Os03g0341100, Os03g0341100 protein, Oryza sativa

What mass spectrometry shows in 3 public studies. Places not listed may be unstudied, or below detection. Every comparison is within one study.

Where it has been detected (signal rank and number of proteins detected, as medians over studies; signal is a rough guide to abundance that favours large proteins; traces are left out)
• seed: rank 310 of 6000 (1 study)
• leaf: rank 930 of 7700 (2 studies, 890 to 980)
• cultured cells: rank 570 of 1900 (1 study)

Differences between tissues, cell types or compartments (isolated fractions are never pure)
• seed vs leaf, in Oryza sativa: 4.5x higher (n=3)